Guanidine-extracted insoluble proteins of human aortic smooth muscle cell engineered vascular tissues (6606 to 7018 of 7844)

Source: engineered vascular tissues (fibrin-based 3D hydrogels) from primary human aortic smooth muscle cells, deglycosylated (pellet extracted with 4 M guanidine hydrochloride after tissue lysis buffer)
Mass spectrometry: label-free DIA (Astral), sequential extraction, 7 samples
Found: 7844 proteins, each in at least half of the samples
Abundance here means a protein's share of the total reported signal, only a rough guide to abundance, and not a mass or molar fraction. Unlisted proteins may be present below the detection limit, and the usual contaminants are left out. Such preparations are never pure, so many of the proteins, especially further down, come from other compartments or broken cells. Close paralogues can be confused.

Rank	Gene	Protein	Share (ppm)	Seen in
6606	RNLS	Renalase	2.8	7/7
6607	PPM1L	Protein phosphatase 1L	2.8	5/7
6608	YEATS4	YEATS domain-containing protein 4	2.8	7/7
6609	JMY	Junction-mediating and -regulatory protein	2.7	7/7
6610	MCUR1	Mitochondrial calcium uniporter regulator 1	2.7	7/7
6611	BCL9L	B-cell CLL/lymphoma 9-like protein	2.7	7/7
6612	HSPBAP1	HSPB1-associated protein 1	2.7	7/7
6613	NFKBIE	NF-kappa-B inhibitor epsilon	2.7	7/7
6614	PAM16	Mitochondrial import inner membrane translocase subunit TIM16	2.7	7/7
6615	TMCO3	Transmembrane and coiled-coil domain-containing protein 3	2.7	7/7
6616	SLC38A1	Sodium-coupled neutral amino acid symporter 1	2.7	5/7
6617	ADGRG1	Adhesion G-protein coupled receptor G1	2.7	7/7
6618	CCNT1	Cyclin-T1	2.7	7/7
6619	DENND5A	DENN domain-containing protein 5A	2.7	7/7
6620	XAF1	XIAP-associated factor 1	2.7	6/7
6621	KIAA0319L	Dyslexia-associated protein KIAA0319-like protein	2.7	5/7
6622	GGACT	Gamma-glutamylaminecyclotransferase	2.7	6/7
6623	PRDM15	PR domain zinc finger protein 15	2.7	7/7
6624	RAB7B	Ras-related protein Rab-7b	2.7	6/7
6625	TDRP	Testis development-related protein	2.7	4/7
6626	MTRF1L	Peptide chain release factor 1-like, mitochondrial	2.7	6/7
6627	ABCC10	ATP-binding cassette sub-family C member 10	2.7	7/7
6628	KMT2C	Histone-lysine N-methyltransferase 2C	2.7	7/7
6629	PIAS1	E3 SUMO-protein ligase PIAS1	2.7	6/7
6630	ZFYVE9	Zinc finger FYVE domain-containing protein 9	2.7	7/7
6631	ISYNA1	Inositol-3-phosphate synthase 1	2.7	7/7
6632	ST7	Suppressor of tumorigenicity 7 protein	2.7	7/7
6633	KIF11	Kinesin-like protein KIF11	2.7	6/7
6634	MFSD12	Major facilitator superfamily domain-containing protein 12	2.7	7/7
6635	MDFIC	MyoD family inhibitor domain-containing protein	2.7	7/7
6636	VPS37C	Vacuolar protein sorting-associated protein 37C	2.7	7/7
6637	FOSB	Protein FosB	2.7	6/7
6638	IDS	Iduronate 2-sulfatase	2.7	6/7
6639	PI4KB	Phosphatidylinositol 4-kinase beta	2.7	7/7
6640	CCN5	CCN family member 5	2.7	4/7
6641	IL18R1	Interleukin-18 receptor 1	2.7	7/7
6642	HACE1	E3 ubiquitin-protein ligase HACE1	2.7	7/7
6643	SLC39A6	Zinc transporter ZIP6	2.7	7/7
6644	SYNRG	Synergin gamma	2.7	6/7
6645	NDUFA3	NADH dehydrogenase [ubiquinone] 1 alpha subcomplex subunit 3	2.7	6/7
6646	NOA1	Nitric oxide-associated protein 1	2.7	7/7
6647	AMZ2	Archaemetzincin-2	2.7	7/7
6648	KLHDC3	Kelch domain-containing protein 3	2.7	6/7
6649	ITGB1BP1	Integrin beta-1-binding protein 1	2.7	5/7
6650	UBL4A	Ubiquitin-like protein 4A	2.7	6/7
6651	MVB12B	Multivesicular body subunit 12B	2.7	7/7
6652	EEIG2	EEIG family member 2	2.7	7/7
6653	CAPN15	Calpain-15	2.7	6/7
6654	FAM111A	Serine protease FAM111A	2.7	5/7
6655	EEIG1	Early estrogen-induced gene 1 protein	2.7	7/7
6656	VEPH1	Ventricular zone-expressed PH domain-containing protein homolog 1	2.7	7/7
6657	CTU2	Cytoplasmic tRNA 2-thiolation protein 2	2.7	7/7
6658	RAPGEF6	Rap guanine nucleotide exchange factor 6	2.7	7/7
6659	EIF1B	Eukaryotic translation initiation factor 1b	2.7	6/7
6660	PRSS12	Neurotrypsin	2.7	5/7
6661	ORC3	Origin recognition complex subunit 3	2.7	7/7
6662	CGNL1	Cingulin-like protein 1	2.7	5/7
6663	TANK	TRAF family member-associated NF-kappa-B activator	2.7	5/7
6664	ALAS1	5-aminolevulinate synthase, non-specific, mitochondrial	2.7	6/7
6665	ZG16B	Pancreatic adenocarcinoma up-regulated factor	2.7	7/7
6666	PGBD3	PiggyBac transposable element-derived protein 3	2.7	7/7
6667	PEX14	Peroxisomal membrane protein PEX14	2.7	5/7
6668	INO80D	INO80 complex subunit D	2.7	6/7
6669	JTB	Protein JTB	2.6	6/7
6670	TRIM46	Tripartite motif-containing protein 46	2.6	6/7
6671	TCEA2	Transcription elongation factor A protein 2	2.6	6/7
6672	MTRF1	Peptide chain release factor 1, mitochondrial	2.6	6/7
6673	DCBLD1	Discoidin, CUB and LCCL domain-containing protein 1	2.6	7/7
6674	BIN1	Myc box-dependent-interacting protein 1	2.6	6/7
6675	STRADA	STE20-related kinase adapter protein alpha	2.6	5/7
6676	ROGDI	Protein rogdi homolog	2.6	6/7
6677	TAF4	Transcription initiation factor TFIID subunit 4	2.6	6/7
6678	GABPA	GA-binding protein alpha chain	2.6	6/7
6679	TAF2	Transcription initiation factor TFIID subunit 2	2.6	7/7
6680	CST6	Cystatin-M	2.6	7/7
6681	UBQLN2	Ubiquilin-2	2.6	7/7
6682	USP30	Ubiquitin carboxyl-terminal hydrolase 30	2.6	7/7
6683	SS18	Protein SSXT	2.6	6/7
6684	ANKRD11	Ankyrin repeat domain-containing protein 11	2.6	7/7
6685	TACC2	Transforming acidic coiled-coil-containing protein 2	2.6	7/7
6686	AMOTL2	Angiomotin-like protein 2	2.6	7/7
6687	SIRT1	NAD-dependent protein deacetylase sirtuin-1	2.6	7/7
6688	ZBTB40	Zinc finger and BTB domain-containing protein 40	2.6	7/7
6689	ATP13A2	Polyamine-transporting ATPase 13A2	2.6	7/7
6690	HAUS6	HAUS augmin-like complex subunit 6	2.6	7/7
6691	LYSMD1	LysM and putative peptidoglycan-binding domain-containing protein 1	2.6	6/7
6692	CTDSPL2	CTD small phosphatase-like protein 2	2.6	7/7
6693	GPR68	G-protein coupled receptor 68	2.6	5/7
6694	KIFC3	Kinesin-like protein KIFC3	2.6	5/7
6695	TIMM17A	Mitochondrial import inner membrane translocase subunit Tim17-A	2.6	7/7
6696	PRR12	Proline-rich protein 12	2.6	7/7
6697	PEX12	Peroxisome assembly protein 12	2.6	6/7
6698	NHSL1	NHS-like protein 1	2.6	5/7
6699	SCARB1	Scavenger receptor class B member 1	2.6	5/7
6700	SLC12A7	Solute carrier family 12 member 7	2.6	5/7
6701	MBD4	Methyl-CpG-binding domain protein 4	2.6	7/7
6702	RSPRY1	RING finger and SPRY domain-containing protein 1	2.6	6/7
6703	BTD	Biotinidase	2.6	7/7
6704	TNFAIP8L3	Tumor necrosis factor alpha-induced protein 8-like protein 3	2.6	6/7
6705	HIVEP2	Transcription factor HIVEP2	2.6	6/7
6706	PHF8	Histone lysine demethylase PHF8	2.6	7/7
6707	N4BP1	NEDD4-binding protein 1	2.6	7/7
6708	COX15	Heme A synthase COX15	2.6	6/7
6709	HYI	Putative hydroxypyruvate isomerase	2.6	7/7
6710	SNX16	Sorting nexin-16	2.6	7/7
6711	CD99	CD99 antigen	2.6	7/7
6712	BAP1	Ubiquitin carboxyl-terminal hydrolase BAP1	2.6	7/7
6713	CDAN1	Codanin-1	2.6	7/7
6714	MED13	Mediator of RNA polymerase II transcription subunit 13	2.6	7/7
6715	TCP11L1	T-complex protein 11-like protein 1	2.6	7/7
6716	PTN	Pleiotrophin	2.6	6/7
6717	CTDSP1	Carboxy-terminal domain RNA polymerase II polypeptide A small phosphatase 1	2.6	5/7
6718	RHBDD2	Rhomboid domain-containing protein 2	2.6	7/7
6719	SIN3B	Paired amphipathic helix protein Sin3b	2.6	7/7
6720	VPS9D1	VPS9 domain-containing protein 1	2.6	6/7
6721	BORCS7	BLOC-1-related complex subunit 7	2.6	6/7
6722	GZF1	GDNF-inducible zinc finger protein 1	2.6	7/7
6723	CHD6	Chromodomain-helicase-DNA-binding protein 6	2.6	7/7
6724	RAMAC	RNA guanine-N7 methyltransferase activating subunit	2.6	6/7
6725	ZFAND3	AN1-type zinc finger protein 3	2.6	5/7
6726	UNKL	Putative E3 ubiquitin-protein ligase UNKL	2.6	7/7
6727	CMTR2	Cap-specific mRNA (nucleoside-2'-O-)-methyltransferase 2	2.6	4/7
6728	CDK11A	Cyclin-dependent kinase 11A	2.6	5/7
6729	ZNF865	Zinc finger protein 865	2.6	7/7
6730	NOCT	Nocturnin	2.6	5/7
6731	ITGB8	Integrin beta-8	2.6	5/7
6732	MT-ND1	NADH-ubiquinone oxidoreductase chain 1	2.6	5/7
6733	SLC8A1	Sodium/calcium exchanger 1	2.6	7/7
6734	ENTPD4	Ectonucleoside triphosphate diphosphohydrolase 4	2.6	7/7
6735	EVI5L	EVI5-like protein	2.6	7/7
6736	EVL	Ena/VASP-like protein	2.5	7/7
6737	VLDLR	Very low-density lipoprotein receptor	2.5	5/7
6738	POMK	Protein O-mannose kinase	2.5	7/7
6739	CLDND1	Claudin domain-containing protein 1	2.5	5/7
6740	SLC4A4	Electrogenic sodium bicarbonate cotransporter 1	2.5	5/7
6741	NMB	Neuromedin-B	2.5	6/7
6742	SGF29	SAGA-associated factor 29	2.5	7/7
6743	EXTL3	Exostosin-like 3	2.5	6/7
6744	NVL	Nuclear valosin-containing protein-like	2.5	7/7
6745	SULT1A3/SULT1A4	Sulfotransferase 1A3	2.5	6/7
6746	CD320	CD320 antigen	2.5	7/7
6747	MAD2L2	Mitotic spindle assembly checkpoint protein MAD2B	2.5	6/7
6748	LIMD2	LIM domain-containing protein 2	2.5	4/7
6749	RNF139	E3 ubiquitin-protein ligase RNF139	2.5	5/7
6750	COMTD1	Catechol O-methyltransferase domain-containing protein 1	2.5	6/7
6751	SECISBP2	Selenocysteine insertion sequence-binding protein 2	2.5	4/7
6752	MAP3K6	Mitogen-activated protein kinase kinase kinase 6	2.5	7/7
6753	PPP1R3G	Protein phosphatase 1 regulatory subunit 3G	2.5	6/7
6754	PRNP	Major prion protein	2.5	7/7
6755	APOO	MICOS complex subunit MIC26	2.5	6/7
6756	QPCT	Glutaminyl-peptide cyclotransferase	2.5	6/7
6757	DAXX	Death domain-associated protein 6	2.5	7/7
6758	C5orf22	UPF0489 protein C5orf22	2.5	5/7
6759	PNPLA2	Patatin-like phospholipase domain-containing protein 2	2.5	7/7
6760	TICAM2	TIR domain-containing adapter molecule 2	2.5	6/7
6761	CHST3	Carbohydrate sulfotransferase 3	2.5	7/7
6762	LIMK2	LIM domain kinase 2	2.5	7/7
6763	TMA7	Translation machinery-associated protein 7	2.5	7/7
6764	PPFIBP2	Liprin-beta-2	2.5	7/7
6765	CRTAC1	Cartilage acidic protein 1	2.5	4/7
6766	APOBEC3A	DNA dC->dU-editing enzyme APOBEC-3A	2.5	6/7
6767	PKP4	Plakophilin-4	2.5	6/7
6768	MAST3	Microtubule-associated serine/threonine-protein kinase 3	2.5	7/7
6769	CLCN4	H(+)/Cl(-) exchange transporter 4	2.5	5/7
6770	ANGEL2	Protein angel homolog 2	2.5	7/7
6771	PLXNB1	Plexin-B1	2.5	6/7
6772	CACNB3	Voltage-dependent L-type calcium channel subunit beta-3	2.5	7/7
6773	CASP10	Caspase-10	2.5	7/7
6774	CNPY3	Protein canopy homolog 3	2.5	7/7
6775	FIBIN	Fin bud initiation factor homolog	2.5	7/7
6776	MAP2K5	Dual specificity mitogen-activated protein kinase kinase 5	2.5	7/7
6777	PHLPP1	PH domain leucine-rich repeat-containing protein phosphatase 1	2.5	6/7
6778	NAA20	N-alpha-acetyltransferase 20	2.5	7/7
6779	SMARCAD1	SWI/SNF-related matrix-associated actin-dependent regulator of chromatin subfamily A containing DEAD/H box 1	2.5	7/7
6780	DOCK9	Dedicator of cytokinesis protein 9	2.5	7/7
6781	NLRP1	NACHT, LRR and PYD domains-containing protein 1	2.5	7/7
6782	KLF13	Krueppel-like factor 13	2.5	7/7
6783	OFD1	Centriole and centriolar satellite protein OFD1	2.5	7/7
6784	OBSL1	Obscurin-like protein 1	2.5	7/7
6785	ZFP37	Zinc finger protein 37 homolog	2.5	7/7
6786	RGL1	Ral guanine nucleotide dissociation stimulator-like 1	2.5	7/7
6787	CFB	Complement factor B	2.5	7/7
6788	ZNF136	Zinc finger protein 136	2.5	7/7
6789	CHSY3	Chondroitin sulfate synthase 3	2.5	7/7
6790	ENGASE	Cytosolic endo-beta-N-acetylglucosaminidase	2.5	7/7
6791	MAGI2	Membrane-associated guanylate kinase, WW and PDZ domain-containing protein 2	2.5	6/7
6792	PPP4R3B	Serine/threonine-protein phosphatase 4 regulatory subunit 3B	2.5	6/7
6793	HAUS5	HAUS augmin-like complex subunit 5	2.5	7/7
6794	ABHD17C	Alpha/beta hydrolase domain-containing protein 17C	2.5	6/7
6795	SEC14L1	SEC14-like protein 1	2.4	7/7
6796	SPTY2D1	Protein SPT2 homolog	2.4	7/7
6797	RIDA	2-iminobutanoate/2-iminopropanoate deaminase	2.4	6/7
6798	RILPL2	RILP-like protein 2	2.4	4/7
6799	FAAP100	Fanconi anemia core complex-associated protein 100	2.4	4/7
6800	ACP5	Tartrate-resistant acid phosphatase type 5	2.4	5/7
6801	CPXM1	Probable carboxypeptidase X1	2.4	4/7
6802	UBE2F	NEDD8-conjugating enzyme UBE2F	2.4	7/7
6803	TMEM17	Transmembrane protein 17	2.4	5/7
6804	TRNAU1AP	tRNA selenocysteine 1-associated protein 1	2.4	7/7
6805	GDPGP1	GDP-D-glucose phosphorylase 1	2.4	6/7
6806	ARHGEF5	Rho guanine nucleotide exchange factor 5	2.4	6/7
6807	ASAP3	Arf-GAP with SH3 domain, ANK repeat and PH domain-containing protein 3	2.4	6/7
6808	PMS1	PMS1 protein homolog 1	2.4	6/7
6809	NR2F6	Nuclear receptor subfamily 2 group F member 6	2.4	4/7
6810	DCAF16	DDB1- and CUL4-associated factor 16	2.4	5/7
6811	KIN	DNA/RNA-binding protein KIN17	2.4	7/7
6812	USP25	Ubiquitin carboxyl-terminal hydrolase 25	2.4	7/7
6813	FRY	Protein furry homolog	2.4	5/7
6814	KIAA0930	Uncharacterized protein KIAA0930	2.4	5/7
6815	ANAPC2	Anaphase-promoting complex subunit 2	2.4	7/7
6816	AS3MT	Arsenite methyltransferase	2.4	6/7
6817	PPP1R16A	Protein phosphatase 1 regulatory subunit 16A	2.4	6/7
6818	NDOR1	NADPH-dependent diflavin oxidoreductase 1	2.4	7/7
6819	NSD2	Histone-lysine N-methyltransferase NSD2	2.4	7/7
6820	C2CD2L	Phospholipid transfer protein C2CD2L	2.4	7/7
6821	CDK1	Cyclin-dependent kinase 1	2.4	7/7
6822	ZSCAN18	Zinc finger and SCAN domain-containing protein 18	2.4	6/7
6823	EPHB4	Ephrin type-B receptor 4	2.4	6/7
6824	VAMP5	Vesicle-associated membrane protein 5	2.4	6/7
6825	DDX59	Probable ATP-dependent RNA helicase DDX59	2.4	6/7
6826	NBR1	Next to BRCA1 gene 1 protein	2.4	7/7
6827	USP33	Ubiquitin carboxyl-terminal hydrolase 33	2.4	7/7
6828	POLR2F	DNA-directed RNA polymerases I, II, and III subunit RPABC2	2.4	6/7
6829	BCORL1	BCL-6 corepressor-like protein 1	2.4	7/7
6830	AMMECR1	Nuclear protein AMMECR1	2.4	5/7
6831	UBE2J2	Ubiquitin-conjugating enzyme E2 J2	2.4	7/7
6832	DMXL2	DmX-like protein 2	2.4	7/7
6833	FAM83G	Protein FAM83G	2.4	5/7
6834	RNASEH1	Ribonuclease H1	2.4	6/7
6835	TXNDC16	Thioredoxin domain-containing protein 16	2.4	6/7
6836	ROR1	Inactive tyrosine-protein kinase transmembrane receptor ROR1	2.4	6/7
6837	SLC9A8	Sodium/hydrogen exchanger 8	2.4	6/7
6838	CIT	Citron Rho-interacting kinase	2.4	5/7
6839	LTBP4	Latent-transforming growth factor beta-binding protein 4	2.4	5/7
6840	SRGN	Serglycin	2.4	4/7
6841	ARL5B	ADP-ribosylation factor-like protein 5B	2.4	7/7
6842	DRAP1	Dr1-associated corepressor	2.4	7/7
6843	NYNRIN	Protein NYNRIN	2.4	6/7
6844	HDAC8	Histone deacetylase 8	2.4	7/7
6845	ARHGEF28	Rho guanine nucleotide exchange factor 28	2.4	6/7
6846	CDK5RAP1	Mitochondrial tRNA methylthiotransferase CDK5RAP1	2.4	6/7
6847	DFFA	DNA fragmentation factor subunit alpha	2.4	7/7
6848	GNG2	Guanine nucleotide-binding protein G(I)/G(S)/G(O) subunit gamma-2	2.4	6/7
6849	MBD3	Methyl-CpG-binding domain protein 3	2.4	7/7
6850	GFOD2	Glucose-fructose oxidoreductase domain-containing protein 2	2.4	7/7
6851	MEGF8	Multiple epidermal growth factor-like domains protein 8	2.4	7/7
6852	SLC25A35	Solute carrier family 25 member 35	2.4	6/7
6853	ABRACL	Costars family protein ABRACL	2.4	7/7
6854	TMEM97	Sigma intracellular receptor 2	2.3	5/7
6855	SLC1A1	Excitatory amino acid transporter 3	2.3	6/7
6856	TRPV4	Transient receptor potential cation channel subfamily V member 4	2.3	7/7
6857	MAP4K2	Mitogen-activated protein kinase kinase kinase kinase 2	2.3	7/7
6858	TGOLN2	Trans-Golgi network integral membrane protein 2	2.3	7/7
6859	C4orf33	UPF0462 protein C4orf33	2.3	6/7
6860	PIGX	GPI alpha-1,4-mannosyltransferase I, stabilizing subunit	2.3	5/7
6861	TANGO6	Transport and Golgi organization protein 6 homolog	2.3	7/7
6862	PODXL	Podocalyxin	2.3	6/7
6863	TBC1D9	TBC1 domain family member 9	2.3	6/7
6864	CCNL2	Cyclin-L2	2.3	7/7
6865	ZNF407	Zinc finger protein 407	2.3	7/7
6866	STEAP1	STEAP1 protein	2.3	5/7
6867	BOK	Bcl-2-related ovarian killer protein	2.3	6/7
6868	PCTP	Phosphatidylcholine transfer protein	2.3	4/7
6869	GRK6	G protein-coupled receptor kinase 6	2.3	6/7
6870	ZNF106	Zinc finger protein 106	2.3	6/7
6871	SH2D5	SH2 domain-containing protein 5	2.3	6/7
6872	TXNL4B	Thioredoxin-like protein 4B	2.3	6/7
6873	CCDC97	Coiled-coil domain-containing protein 97	2.3	5/7
6874	PAN2	PAN2-PAN3 deadenylation complex catalytic subunit PAN2	2.3	6/7
6875	HECA	Headcase protein homolog	2.3	7/7
6876	TYK2	Non-receptor tyrosine-protein kinase TYK2	2.3	7/7
6877	ARHGAP23	Rho GTPase-activating protein 23	2.3	7/7
6878	TRIM37	E3 ubiquitin-protein ligase TRIM37	2.3	6/7
6879	EFCAB7	EF-hand calcium-binding domain-containing protein 7	2.3	7/7
6880	NECAP1	Adaptin ear-binding coat-associated protein 1	2.3	7/7
6881	PTGES	Prostaglandin E synthase	2.3	4/7
6882	NDST1	Bifunctional heparan sulfate N-deacetylase/N-sulfotransferase 1	2.3	5/7
6883	MCRIP1	Mapk-regulated corepressor-interacting protein 1	2.3	5/7
6884	CALCOCO2	Calcium-binding and coiled-coil domain-containing protein 2	2.3	7/7
6885	SERPINA12	Serpin A12	2.3	7/7
6886	GXYLT2	Glucoside xylosyltransferase 2	2.3	6/7
6887	GRAMD1B	Protein Aster-B	2.3	6/7
6888	STARD7	StAR-related lipid transfer protein 7, mitochondrial	2.3	6/7
6889	LYRM4	LYR motif-containing protein 4	2.3	6/7
6890	AOX1	Aldehyde oxidase	2.3	5/7
6891	ERCC4	DNA repair endonuclease XPF	2.3	7/7
6892	RLIM	E3 ubiquitin-protein ligase RLIM	2.3	5/7
6893	TPST2	Protein-tyrosine sulfotransferase 2	2.3	7/7
6894	WDR53	WD repeat-containing protein 53	2.3	7/7
6895	MRTFB	Myocardin-related transcription factor B	2.3	7/7
6896	GTDC1	tRNA-queuosine alpha-mannosyltransferase	2.3	7/7
6897	SLC44A1	Choline transporter-like protein 1	2.3	5/7
6898	ELK3	ETS domain-containing protein Elk-3	2.3	6/7
6899	CCN3	CCN family member 3	2.3	5/7
6900	PPP1R3D	Protein phosphatase 1 regulatory subunit 3D	2.3	5/7
6901	ENY2	Transcription and mRNA export factor ENY2	2.3	6/7
6902	TOM1L1	TOM1-like protein 1	2.3	5/7
6903	CDV3	Protein CDV3 homolog	2.3	7/7
6904	GPATCH11	G patch domain-containing protein 11	2.3	7/7
6905	CPEB2	Cytoplasmic polyadenylation element-binding protein 2	2.3	7/7
6906	POLK	DNA polymerase kappa	2.3	7/7
6907	BACH1	Transcription regulator protein BACH1	2.3	6/7
6908	COA7	Cytochrome c oxidase assembly factor 7	2.3	6/7
6909	RENBP	N-acylglucosamine 2-epimerase	2.3	4/7
6910	UPP1	Uridine phosphorylase 1	2.3	6/7
6911	CNEP1R1	Nuclear envelope phosphatase-regulatory subunit 1	2.3	6/7
6912	CIBAR1	CBY1-interacting BAR domain-containing protein 1	2.3	6/7
6913	SYNPO2	Synaptopodin-2	2.3	7/7
6914	SEC61G	Protein transport protein Sec61 subunit gamma	2.3	7/7
6915	RECQL5	ATP-dependent DNA helicase Q5	2.3	6/7
6916	TADA2A	Transcriptional adapter 2-alpha	2.3	7/7
6917	TCTN1	Tectonic-1	2.2	6/7
6918	RBM24/RBM38	RNA-binding protein 24	2.2	6/7
6919	HAUS4	HAUS augmin-like complex subunit 4	2.2	7/7
6920	C5H12orf57	Protein C10	2.2	7/7
6921	PODNL1	Podocan-like protein 1	2.2	5/7
6922	UBN2	Ubinuclein-2	2.2	6/7
6923	RFFL	E3 ubiquitin-protein ligase rififylin	2.2	5/7
6924	PCDH18	Protocadherin-18	2.2	7/7
6925	BTBD9	BTB/POZ domain-containing protein 9	2.2	6/7
6926	MRM1	rRNA methyltransferase 1, mitochondrial	2.2	7/7
6927	PABIR1	PPP2R1A-PPP2R2A-interacting phosphatase regulator 1	2.2	7/7
6928	TYW5	tRNA wybutosine-synthesizing protein 5	2.2	6/7
6929	AGTPBP1	Cytosolic carboxypeptidase 1	2.2	7/7
6930	CYP2U1	Cytochrome P450 2U1	2.2	7/7
6931	ZBTB41	Zinc finger and BTB domain-containing protein 41	2.2	6/7
6932	ACP6	Lysophosphatidic acid phosphatase type 6	2.2	6/7
6933	AMN1	Protein AMN1 homolog	2.2	7/7
6934	RGS12	Regulator of G-protein signaling 12	2.2	6/7
6935	SPAG7	Sperm-associated antigen 7	2.2	5/7
6936	APH1A	Gamma-secretase subunit APH-1A	2.2	6/7
6937	MARCKSL1	MARCKS-related protein	2.2	7/7
6938	RAD1	Cell cycle checkpoint protein RAD1	2.2	6/7
6939	UNC13B	Protein unc-13 homolog B	2.2	7/7
6940	MFSD6	Major facilitator superfamily domain-containing protein 6	2.2	5/7
6941	POGK	Pogo transposable element with KRAB domain	2.2	7/7
6942	B3GALNT1	UDP-GalNAc:beta-1,3-N-acetylgalactosaminyltransferase 1	2.2	5/7
6943	MICA	MHC class I polypeptide-related sequence A	2.2	5/7
6944	SLC6A8	Sodium- and chloride-dependent creatine transporter 1	2.2	5/7
6945	BTBD2	BTB/POZ domain-containing protein 2	2.2	6/7
6946	SEMG2	Semenogelin-2	2.2	5/7
6947	MBOAT2	Membrane-bound glycerophospholipid O-acyltransferase 2	2.2	6/7
6948	KICS2	KICSTOR subunit 2	2.2	5/7
6949	ZNF184	Zinc finger protein 184	2.2	7/7
6950	ZNF608	Zinc finger protein 608	2.2	7/7
6951	TSC22D1	TSC22 domain family protein 1	2.2	7/7
6952	DDHD2	Triacylglycerol hydrolase DDHD2	2.2	7/7
6953	AGA	N(4)-(beta-N-acetylglucosaminyl)-L-asparaginase	2.2	5/7
6954	CD14	Monocyte differentiation antigen CD14	2.2	6/7
6955	PPP2R5A	Serine/threonine-protein phosphatase 2A 56 kDa regulatory subunit alpha isoform	2.2	6/7
6956	LMTK2	Serine/threonine-protein kinase LMTK2	2.2	6/7
6957	WDR83	WD repeat domain-containing protein 83	2.2	6/7
6958	MED30	Mediator of RNA polymerase II transcription subunit 30	2.2	7/7
6959	TBX18	T-box transcription factor TBX18	2.2	7/7
6960	MILR1	Allergin-1	2.2	5/7
6961	BCAM	Basal cell adhesion molecule	2.2	4/7
6962	NCOA2	Nuclear receptor coactivator 2	2.2	7/7
6963	PCDH10	Protocadherin-10	2.2	7/7
6964	NUS1	Dehydrodolichyl diphosphate synthase complex subunit NUS1	2.2	7/7
6965	CYTH3	Cytohesin-3	2.2	7/7
6966	PEX7	Peroxisomal targeting signal 2 receptor	2.2	7/7
6967	WIPF2	WAS/WASL-interacting protein family member 2	2.2	6/7
6968	GPR180	Integral membrane protein GPR180	2.2	6/7
6969	CASP9	Caspase-9	2.2	6/7
6970	PIK3CD	Phosphatidylinositol 4,5-bisphosphate 3-kinase catalytic subunit delta isoform	2.2	6/7
6971	ZNF646	Zinc finger protein 646	2.2	7/7
6972	QPRT	Nicotinate-nucleotide pyrophosphorylase [carboxylating]	2.2	7/7
6973	TOPORS	E3 ubiquitin-protein ligase Topors	2.2	6/7
6974	USP38	Ubiquitin carboxyl-terminal hydrolase 38	2.1	7/7
6975	LPIN3	Phosphatidate phosphatase LPIN3	2.1	5/7
6976	FHIP1B	FHF complex subunit HOOK-interacting protein 1B	2.1	6/7
6977	ZWILCH	Protein zwilch homolog	2.1	6/7
6978	ZNF189	Zinc finger protein 189	2.1	7/7
6979	CPA4	Carboxypeptidase A4	2.1	7/7
6980	KMT2B	Histone-lysine N-methyltransferase 2B	2.1	6/7
6981	RMND5A	E3 ubiquitin-protein transferase RMND5A	2.1	7/7
6982	RBIS	Ribosomal biogenesis factor	2.1	4/7
6983	C6orf89	Bombesin receptor-activated protein C6orf89	2.1	7/7
6984	GPATCH2	G patch domain-containing protein 2	2.1	6/7
6985	KLHL12	Kelch-like protein 12	2.1	5/7
6986	VEZT	Vezatin	2.1	7/7
6987	LRP12	Low-density lipoprotein receptor-related protein 12	2.1	7/7
6988	ZNF672	Zinc finger protein 672	2.1	5/7
6989	PAPOLG	Poly(A) polymerase gamma	2.1	5/7
6990	VAMP3	Vesicle-associated membrane protein 3	2.1	6/7
6991	REPIN1	DNA-binding protein REPIN1	2.1	7/7
6992	GON7	EKC/KEOPS complex subunit GON7	2.1	5/7
6993	THEMIS2	Protein THEMIS2	2.1	6/7
6994	PLEKHJ1	Pleckstrin homology domain-containing family J member 1	2.1	6/7
6995	SSNA1	Microtubule nucleation factor SSNA1	2.1	5/7
6996	ZNF8	Zinc finger protein 8	2.1	7/7
6997	UIMC1	BRCA1-A complex subunit RAP80	2.1	6/7
6998	MRGBP	MRG/MORF4L-binding protein	2.1	7/7
6999	KLHL42	Kelch-like protein 42	2.1	6/7
7000	TXNRD2	Thioredoxin reductase 2, mitochondrial	2.1	7/7
7001	HAL	Histidine ammonia-lyase	2.1	7/7
7002	A1BG	Alpha-1B-glycoprotein	2.1	7/7
7003	KAT5	Histone acetyltransferase KAT5	2.1	7/7
7004	TBC1D16	TBC1 domain family member 16	2.1	6/7
7005	SULT1A1	Sulfotransferase 1A1	2.1	5/7
7006	ARHGAP31	Rho GTPase-activating protein 31	2.1	7/7
7007	CDR2	Cerebellar degeneration-related protein 2	2.1	6/7
7008	NCAPD2	Condensin complex subunit 1	2.1	6/7
7009	ULBP2	UL16-binding protein 2	2.1	7/7
7010	RASSF3	Ras association domain-containing protein 3	2.1	6/7
7011	FOSL1	Fos-related antigen 1	2.1	6/7
7012	IMPA2	Inositol monophosphatase 2	2.1	6/7
7013	MUL1	Mitochondrial ubiquitin ligase activator of NFKB 1	2.1	6/7
7014	TRAF3IP1	TRAF3-interacting protein 1	2.1	5/7
7015	TBC1D1	TBC1 domain family member 1	2.1	7/7
7016	MED4	Mediator of RNA polymerase II transcription subunit 4	2.1	6/7
7017	CST4	Cystatin-S	2.1	7/7
7018	DNAJC21	DnaJ homolog subfamily C member 21	2.1	6/7